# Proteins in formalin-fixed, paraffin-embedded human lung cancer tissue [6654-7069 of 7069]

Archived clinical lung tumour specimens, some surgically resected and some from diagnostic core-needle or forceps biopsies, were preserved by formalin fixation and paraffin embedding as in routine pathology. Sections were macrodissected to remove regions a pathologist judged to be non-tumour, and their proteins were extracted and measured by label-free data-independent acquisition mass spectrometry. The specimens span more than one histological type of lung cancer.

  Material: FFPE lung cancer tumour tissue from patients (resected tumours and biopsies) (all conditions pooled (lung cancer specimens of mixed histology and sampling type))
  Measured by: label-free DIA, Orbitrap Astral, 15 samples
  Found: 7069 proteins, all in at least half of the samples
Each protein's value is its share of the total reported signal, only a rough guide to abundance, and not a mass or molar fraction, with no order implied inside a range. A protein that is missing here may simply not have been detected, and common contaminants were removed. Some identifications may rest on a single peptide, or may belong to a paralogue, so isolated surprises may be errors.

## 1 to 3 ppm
  ABCD4
  ABT1
  ACAD11
  ADAMTS5
  ADAMTSL3
  ADGRL2
  AGAP3
  ALKAL2
  ANOS1
  ARFGEF3
  ARHGAP21
  ARHGAP6
  ARHGEF10
  ARIH2
  ARMC6
  ARVCF
  ASPA
  ATG2B
  ATP11B
  ATXN2
  BCL9L
  BMS1
  BNIP3L
  BOK
  C1orf174
  C1orf21
  C6orf47
  CARD11
  CASS4
  CCDC186
  CCDC59
  CCDC80
  CCNY
  CDK17
  CDKAL1
  CDS1
  CENPB
  CES2
  CFHR2
  CHCHD7
  CHL1
  CLEC14A
  CLEC16A
  CLSTN1
  CNNM4
  COIL
  CPEB4
  CRBN
  CREG1
  CRISP3
  CRYBG3
  CTH
  CTSK
  CYTH4
  DAXX
  DDX27
  DDX49
  DHRS11
  DHX32
  DIP2B
  DIS3L2
  DOHH
  DUS1L
  ECHDC2
  EDIL3
  EED
  EFNA1
  EHMT1
  ELMO3
  EMG1
  ENGASE
  ENPP2
  ERCC4
  ERICH3
  EXOSC3
  EXT2
  FADS2
  FBH1
  FBXL15
  FBXO6
  FBXW9
  FHIP1B
  FNBP4
  FOXP4
  FRRS1
  FRYL
  FTSJ1
  GAS6
  GATAD2B
  GLE1
  GLMN
  GNA12
  GNB1L
  GPRC5C
  GXYLT1
  GXYLT2
  HAUS1
  HECA
  HIF1AN
  HPS5
  HPS6
  HSD11B1
  IDO1
  IDS
  IFT88
  IGFBP2
  IGHV1-18
  IGLL1
  IL6ST
  INHBE
  INTS1
  INTS7
  IP6K1
  IRAK1
  IRAK3
  IRS1
  JMJD6
  KBTBD2
  KDM1B
  KDM8
  KEAP1
  KHDRBS2
  KIF16B
  KIRREL1
  KIT
  KLC3
  KLHDC4
  LDB3
  LETMD1
  LGALS4
  LIG4
  LIMK1
  LMF1
  LSM1
  LTN1
  LURAP1L
  MCF2L
  MED16
  MED28
  MGAT2
  MIB1
  MLPH
  MMP7
  MMP8
  MNAT1
  MOSPD2
  MPIG6B
  MPZL2
  MRGBP
  MTNAP1
  MUC16
  MUC4
  MVB12A
  MYO9A
  NAT1
  NCALD
  NDE1
  NEB
  NEK6
  NEO1
  NFAT5
  NFKBIE
  NKRF
  NKTR
  NME4
  NME7
  NOTCH2
  NSMAF
  NUDT15
  NUDT18
  OMA1
  OTUD4
  OTUD7B
  PACS2
  PDE2A
  PDZD8
  PGS1
  PHACTR4
  PLA2G15
  PLCB2
  PNISR
  POLD2
  POLR1G
  POLR3D
  PPCDC
  PRKRIP1
  PRMT2
  PTPN13
  PTPRM
  PUM2
  PUS7
  RABGAP1L
  RASGRP2
  RASSF7
  RBM33
  RBM5
  RBMX2
  RFT1
  RGS12
  RGS14
  RIOK1
  RIOX1
  RMND1
  RNF185
  ROBO2
  RPP25
  RRP15
  RUNX3
  SAMD1
  SASH1
  SDE2
  SEMA4D
  SERINC5
  SERPINB5
  SGTB
  SHKBP1
  SIK3
  SLBP
  SLC20A2
  SLC25A40
  SMARCD1
  SMG6
  SMG7
  SMPD1
  ST14
  ST3GAL4
  ST6GALNAC1
  STK10
  STN1
  SULF2
  TAF10
  TAF4
  TAF8
  TAF9B
  TBX2
  TDP1
  TDRD3
  THAP4
  TIMM23
  TMC5
  TMEM120A
  TMEM128
  TMEM223
  TMEM70
  TNK1
  TOE1
  TPRG1L
  TRAC
  TRIM11
  TRMT1
  TRMU
  TRRAP
  TSKU
  TSPAN6
  TTC39A
  TTC7A
  TUSC2
  UBAP1
  UBL3
  UBTD1
  URB2
  USP3
  VAMP4
  VEGFB
  VMP1
  VRK2
  WDFY3
  WDR6
  WNT10A
  YIF1B
  YJU2
  ZBED1
  ZCCHC17
  ZNF280C

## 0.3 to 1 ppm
  AFAP1L1
  APBB2
  ARHGAP15
  ARHGAP30
  ARHGAP32
  BTBD2
  CCDC71L
  CD40
  CDCP1
  CDK12
  CENPC
  CHCHD1
  CHMP4C
  DCAF11
  DCHS1
  DDX55
  DHX35
  DOCK10
  EFNB1
  ELP6
  FAM120B
  FAM83E
  FPGS
  GAB2
  GPATCH11
  HGFAC
  HIRA
  IFT122
  IGHV3-38
  INTS4
  IRF5
  KCTD21
  KMT2C
  LDAH
  LILRB4
  MAK16
  MALSU1
  MAP3K3
  MED12
  METTL15
  MPDZ
  MTHFSD
  MZT2A
  NCOR1
  NECTIN1
  NLRC4
  OXSM
  PLXNA1
  POLG2
  PSME4
  RAB28
  RANBP9
  RIF1
  RIPK2
  RNGTT
  RSRC1
  SELENOO
  SH3BP5L
  SHB
  SLC35C1
  SPNS1
  SYNJ2
  TACC3
  TBC1D20
  TECPR2
  TGFB2
  TPCN1
  TRAPPC8
  TUBGCP4
  UBL7
  ULK3
  UTP20
  YPEL5
  ZNF384

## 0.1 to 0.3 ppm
  ATG101
  JAK2
  MED23
  MED30
  NAGPA
  PIEZO1
  RBP7
  SEL1L3
  SH3BGRL2
  SHANK3
  SPATA5L1
  SPIRE1
  ZNF512B

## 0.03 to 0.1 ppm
  ATAT1
  CAB39L
  FRK
  OVCA2
  UPRT

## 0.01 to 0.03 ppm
  ATG13
  DGKZ
  KDM2A
  SEMA3C
  ZNF687

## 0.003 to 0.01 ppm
  SCARF2
  SETMAR
  TAMM41
  THOC1

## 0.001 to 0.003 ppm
  MALT1

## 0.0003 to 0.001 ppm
  ABCA8
  AFTPH
  BTAF1
  CCNK
  CEP170B
  DGAT1
  GNE
  LONP2
  MICALL1
  NR2C2
  PEAK1
  RASAL2
  RPTOR
  TBC1D4
  TOX4
  TRIM24
  ZDHHC5
  ZFYVE16

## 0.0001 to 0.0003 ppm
  ACTR5
  AFAP1
  AP4M1
  BTD
  C19orf47
  CALCOCO2
  CASP9
  CLNS1A
  EMSY
  EP400
  GCFC2
  GGT7
  HAUS5
  NFATC2IP
  NFKBIB
  NUMBL
  PPP1R11
  RASL12
  SH3BP4
  SP2
  TLR8
  UHRF2